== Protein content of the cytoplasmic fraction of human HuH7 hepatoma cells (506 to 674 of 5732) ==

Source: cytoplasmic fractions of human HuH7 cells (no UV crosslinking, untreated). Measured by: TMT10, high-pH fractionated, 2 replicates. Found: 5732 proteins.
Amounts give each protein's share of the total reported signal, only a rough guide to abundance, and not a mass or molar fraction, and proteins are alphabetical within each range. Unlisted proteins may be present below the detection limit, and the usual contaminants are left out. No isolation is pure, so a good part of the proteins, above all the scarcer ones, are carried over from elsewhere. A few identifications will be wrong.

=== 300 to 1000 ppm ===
- ABCF2 (ATP-binding cassette sub-family F member 2)
- ACIN1 (Apoptotic chromatin condensation inducer in the nucleus)
- ADSL (Adenylosuccinate lyase)
- AGL (Glycogen debranching enzyme) — annotated in: cytoplasm
- AHCYL1 (S-adenosylhomocysteine hydrolase-like protein 1) — annotated in: endoplasmic reticulum and cytoplasm
- AHSA1 (Activator of 90 kDa heat shock protein ATPase homolog 1) — annotated in: cytoplasm and cytosol
- ALDH7A1 (Alpha-aminoadipic semialdehyde dehydrogenase) — annotated in: cytoplasm and cytosol
- ANKRD17 (Ankyrin repeat domain-containing protein 17) — annotated in: cytoplasm and nucleus
- ANLN (Anillin) — annotated in: nucleus and cytoplasm
- ANP32A (Acidic leucine-rich nuclear phosphoprotein 32 family member A)
- ANXA3 (Annexin A3)
- APEH (Acylamino-acid-releasing enzyme)
- API5 (Apoptosis inhibitor 5) — annotated in: nucleus and cytoplasm
- ATP1B1 (Sodium/potassium-transporting ATPase subunit beta-1) — annotated in: cell membrane and apical cell membrane
- ATP6V1B2 (V-type proton ATPase subunit B, brain isoform) — annotated in: apical cell membrane and melanosome
- BLMH (Bleomycin hydrolase) — annotated in: cytoplasm and cytoplasmic granule
- CARS1 (Cysteine--tRNA ligase, cytoplasmic) — annotated in: cytoplasm
- CAST (Calpastatin)
- CAT (Catalase) — annotated in: peroxisome
- CCDC47 (PAT complex subunit CCDC47) — annotated in: endoplasmic reticulum and rough endoplasmic reticulum membrane
- CD63 (CD63 antigen)
- CDK11B (Cyclin-dependent kinase 11B) — annotated in: cytoplasm and nucleus
- CENPE (Centromere-associated protein E) — annotated in: chromosome and centromere
- CLCC1 (Chloride channel CLIC-like protein 1) — annotated in: endoplasmic reticulum
- CPNE1 (Copine-1)
- CPSF6 (Cleavage and polyadenylation specificity factor subunit 6) — annotated in: nucleus and nucleoplasm
- CS (Citrate synthase)
- CSRP1 (Cysteine and glycine-rich protein 1) — annotated in: nucleus
- CTNNB1 (Catenin beta-1) — annotated in: cytoplasm and nucleus
- CUL1 (Cullin-1)
- CWC22 (Pre-mRNA-splicing factor CWC22 homolog) — annotated in: nucleus
- DDX1 (ATP-dependent RNA helicase DDX1) — annotated in: nucleus and cytoplasm
- DDX20 (Probable ATP-dependent RNA helicase DDX20) — annotated in: cytoplasm and nucleus
- DDX21 (Nucleolar RNA helicase 2) — annotated in: nucleus and nucleolus
- DDX23 (Probable ATP-dependent RNA helicase DDX23) — annotated in: nucleus and chromosome
- DNMT1 (DNA (cytosine-5)-methyltransferase 1) — annotated in: nucleus
- DPP4 (Dipeptidyl peptidase 4)
- DYNC1I2 (Cytoplasmic dynein 1 intermediate chain 2) — annotated in: cytoplasm and cytoskeleton
- DYNC1LI1 (Cytoplasmic dynein 1 light intermediate chain 1) — annotated in: cytoplasm and chromosome
- ECHS1 (Enoyl-CoA hydratase, mitochondrial) — annotated in: mitochondrion
- EFTUD2 (116 kDa U5 small nuclear ribonucleoprotein component) — annotated in: nucleus
- EIF2S1 (Eukaryotic translation initiation factor 2 subunit 1) — annotated in: cytoplasm and stress granule
- EIF2S3 (Eukaryotic translation initiation factor 2 subunit 3) — annotated in: cytoplasm and cytosol
- EIF3E (Eukaryotic translation initiation factor 3 subunit E) — annotated in: cytoplasm and nucleus
- EIF3I (Eukaryotic translation initiation factor 3 subunit I) — annotated in: cytoplasm
- EIF3L (Eukaryotic translation initiation factor 3 subunit L) — annotated in: cytoplasm
- ETF1 (Eukaryotic peptide chain release factor subunit 1) — annotated in: cytoplasm
- FARSB (Phenylalanine--tRNA ligase beta subunit) — annotated in: cytoplasm
- FLOT2 (Flotillin-2) — annotated in: cell membrane and membrane
- G3BP1 (Ras GTPase-activating protein-binding protein 1) — annotated in: cytoplasm and cytosol
- G3BP2 (Ras GTPase-activating protein-binding protein 2) — annotated in: cytoplasm and stress granule
- GAK (Cyclin-G-associated kinase) — annotated in: cytoplasm and perinuclear region
- GCC2 (GRIP and coiled-coil domain-containing protein 2) — annotated in: cytoplasm and Golgi
- GOT1 (Aspartate aminotransferase, cytoplasmic) — annotated in: cytoplasm
- GRIPAP1 (GRIP1-associated protein 1) — annotated in: early endosome membrane and recycling endosome membrane
- GSR (Glutathione reductase, mitochondrial) — annotated in: mitochondrion and cytoplasm
- GSTP1 (Glutathione S-transferase P)
- HADHB (Trifunctional enzyme subunit beta, mitochondrial) — annotated in: mitochondrion and endoplasmic reticulum
- HDGFL2 (Hepatoma-derived growth factor-related protein 2) — annotated in: nucleus and cytoplasm
- HEATR5A (HEAT repeat-containing protein 5A)
- HMGB2 (High mobility group protein B2) — annotated in: nucleus and chromosome
- HNRNPA2B1 (Heterogeneous nuclear ribonucleoproteins A2/B1) — annotated in: nucleus and nucleoplasm
- HNRNPC (Heterogeneous nuclear ribonucleoproteins C1/C2)
- HSD17B4 (Peroxisomal multifunctional enzyme type 2) — annotated in: peroxisome
- IKBIP (Inhibitor of nuclear factor kappa-B kinase-interacting protein) — annotated in: endoplasmic reticulum
- IPO7 (Importin-7) — annotated in: cytoplasm and nucleus
- ITGA2 (Integrin alpha-2)
- KDM3B (Lysine-specific demethylase 3B) — annotated in: nucleus
- KIAA1524 (Protein CIP2A)
- KIF13B (Kinesin-like protein KIF13B) — annotated in: cytoplasm and cytoskeleton
- LONP1 (Lon protease homolog, mitochondrial)
- LRRC47 (Leucine-rich repeat-containing protein 47)
- LRRC59 (Leucine-rich repeat-containing protein 59) — annotated in: microsome membrane and endoplasmic reticulum
- LTA4H (Leukotriene A-4 hydrolase) — annotated in: cytoplasm
- MARS1 (Methionine--tRNA ligase, cytoplasmic) — annotated in: cytoplasm and cytosol
- MCCC2 (Methylcrotonoyl-CoA carboxylase beta chain, mitochondrial) — annotated in: mitochondrion
- ME1 (NADP-dependent malic enzyme) — annotated in: cytoplasm
- METAP2 (Methionine aminopeptidase 2)
- MLEC (Malectin) — annotated in: endoplasmic reticulum
- MSH2 (DNA mismatch repair protein Msh2) — annotated in: nucleus and chromosome
- MTDH (Protein LYRIC) — annotated in: endoplasmic reticulum and nucleus
- MTHFD1L (MTHFD1L protein)
- NADK2 (NAD kinase 2, mitochondrial) — annotated in: mitochondrion
- NCAPG (Condensin complex subunit 3) — annotated in: nucleus and cytoplasm
- NEMF (Ribosome quality control complex subunit NEMF) — annotated in: cytoplasm and cytosol
- NLN (Neurolysin, mitochondrial) — annotated in: mitochondrion and cytoplasm
- NME1 (Nucleoside diphosphate kinase A) — annotated in: cytoplasm and nucleus
- NUP214 (Nuclear pore complex protein Nup214) — annotated in: nucleus and nuclear pore complex
- NUP93 (Nuclear pore complex protein Nup93) — annotated in: nucleus and nuclear pore complex
- OLA1 (Obg-like ATPase 1)
- OSBPL3 (Oxysterol-binding protein-related protein 3) — annotated in: endoplasmic reticulum and cytoplasm
- PACSIN2 (Protein kinase C and casein kinase substrate in neurons protein 2) — annotated in: cytoplasm and cytoskeleton
- PCYOX1 (Prenylcysteine oxidase 1) — annotated in: lysosome
- PDAP1 (28 kDa heat- and acid-stable phosphoprotein)
- PELO (Protein pelota homolog) — annotated in: cytoplasm
- PFAS (Phosphoribosylformylglycinamidine synthase) — annotated in: cytoplasm
- PHAX (Phosphorylated adapter RNA export protein) — annotated in: nucleus and nucleoplasm
- PHB1 (Prohibitin 1) — annotated in: mitochondrion and nucleus
- PHGDH (D-3-phosphoglycerate dehydrogenase)
- PHLDB1 (Pleckstrin homology-like domain family B member 1)
- PITPNB (Phosphatidylinositol transfer protein beta isoform) — annotated in: Golgi and endoplasmic reticulum
- PITRM1 (Presequence protease, mitochondrial) — annotated in: mitochondrion
- PLAA (Phospholipase A-2-activating protein) — annotated in: nucleus and cytoplasm
- PLIN3 (Perilipin-3) — annotated in: lipid droplet and endosome membrane
- POLD1 (DNA polymerase)
- PPFIA1 (Liprin-alpha-1) — annotated in: cytoplasm and cell cortex
- PPP2R1A (Serine/threonine-protein phosphatase 2A 65 kDa regulatory subunit A alpha isoform) — annotated in: cytoplasm and nucleus
- PPP5C (Serine/threonine-protein phosphatase)
- PPP6R3 (Serine/threonine-protein phosphatase 6 regulatory subunit 3)
- PQBP1 (Polyglutamine-binding protein 1) — annotated in: nucleus and cytoplasmic granule
- PRMT5 (Protein arginine N-methyltransferase 5) — annotated in: cytoplasm and nucleus
- PRPF19 (Pre-mRNA-processing factor 19) — annotated in: nucleus and nucleoplasm
- PSMA1 (Proteasome subunit alpha type-1)
- PSMA4 (Proteasome subunit alpha type-4) — annotated in: cytoplasm and nucleus
- PSMC3 (26S proteasome regulatory subunit 6A) — annotated in: cytoplasm and nucleus
- PSMD11 (26S proteasome non-ATPase regulatory subunit 11) — annotated in: nucleus and cytoplasm
- PSMD12 (26S proteasome non-ATPase regulatory subunit 12)
- PSME3IP1 (PSME3-interacting protein) — annotated in: nucleus
- PTGES3 (Prostaglandin E synthase 3)
- PTPN11 (Tyrosine-protein phosphatase non-receptor type 11)
- PUF60 (Poly(U)-binding-splicing factor PUF60)
- RAB7A (Ras-related protein Rab-7a) — annotated in: cytoplasmic vesicle and phagosome membrane
- RABGAP1 (Rab GTPase-activating protein 1) — annotated in: cytoplasm and cytosol
- RAN (GTP-binding nuclear protein Ran)
- RB1 (Retinoblastoma-associated protein) — annotated in: nucleus and cytoplasm
- REPS1 (RalBP1-associated Eps domain-containing protein 1) — annotated in: membrane and clathrin-coated pit
- RNF20 (E3 ubiquitin-protein ligase BRE1A) — annotated in: nucleus
- RO60 (RNA-binding protein RO60) — annotated in: cytoplasm
- RPA1 (Replication protein A 70 kDa DNA-binding subunit) — annotated in: nucleus and pml body
- RPAP3 (RNA polymerase II-associated protein 3)
- RPL28 (Large ribosomal subunit protein eL28) — annotated in: cytoplasm
- RPL35 (Large ribosomal subunit protein uL29) — annotated in: cytoplasm
- RPS11 (Small ribosomal subunit protein uS17) — annotated in: cytoplasm and nucleus
- RPS19 (40S ribosomal protein S19)
- RPS23 (Small ribosomal subunit protein uS12) — annotated in: cytoplasm and cytosol
- RPS7 (Small ribosomal subunit protein eS7) — annotated in: cytoplasm and cytoskeleton
- RRP12 (RRP12-like protein) — annotated in: nucleus and nucleolus
- RUVBL1 (RuvB-like 1) — annotated in: nucleus and nucleoplasm
- SCP2 (Sterol carrier protein 2) — annotated in: peroxisome and cytoplasm
- SEC24C (Protein transport protein Sec24C)
- SERPINH1 (Serpin H1) — annotated in: endoplasmic reticulum
- SF3A1 (Splicing factor 3A subunit 1) — annotated in: nucleus
- SHMT2 (Serine hydroxymethyltransferase, mitochondrial) — annotated in: mitochondrion and cytoplasm
- SHTN1 (Shootin-1) — annotated in: perikaryon and cell projection
- SKIC3 (Superkiller complex protein 3) — annotated in: cytoplasm and nucleus
- SLC3A2 (4F2 cell-surface antigen heavy chain)
- SNRPD2 (Small nuclear ribonucleoprotein Sm D2)
- SPAG9 (C-Jun-amino-terminal kinase-interacting protein 4) — annotated in: cytoplasm and perinuclear region
- SRP68 (Signal recognition particle subunit SRP68) — annotated in: cytoplasm and nucleus
- SRPRA (Signal recognition particle receptor subunit alpha) — annotated in: endoplasmic reticulum
- SRSF5 (Serine/arginine-rich splicing factor 5) — annotated in: nucleus
- STRN3 (Striatin-3)
- STT3A (Dolichyl-diphosphooligosaccharide--protein glycosyltransferase subunit STT3A) — annotated in: endoplasmic reticulum
- STT3B (Dolichyl-diphosphooligosaccharide--protein glycosyltransferase subunit STT3B) — annotated in: endoplasmic reticulum
- TACC1 (Transforming acidic coiled-coil-containing protein 1) — annotated in: cytoplasm and nucleus
- TBC1D4 (TBC1 domain family member 4) — annotated in: cytoplasm
- TM9SF2 (Transmembrane 9 superfamily member 2) — annotated in: endosome membrane and Golgi
- TMEM43 (Transmembrane protein 43) — annotated in: endoplasmic reticulum and nucleus
- TOMM70 (Mitochondrial import receptor subunit TOM70) — annotated in: mitochondrion
- TXLNA (Alpha-taxilin)
- UBA6 (Ubiquitin-like modifier-activating enzyme 6)
- UBAP2L (Ubiquitin-associated protein 2-like)
- UBE4B (Ubiquitin conjugation factor E4 B) — annotated in: cytoplasm and nucleus
- UBXN4 (UBX domain-containing protein 4) — annotated in: endoplasmic reticulum and nucleus
- UFL1 (E3 UFM1-protein ligase 1) — annotated in: endoplasmic reticulum and cytoplasm
- XPO5 (Exportin-5) — annotated in: nucleus and cytoplasm
- XPO7 (Exportin-7)
- YWHAH (14-3-3 protein eta)
- ZC3HAV1 (Zinc finger CCCH-type antiviral protein 1)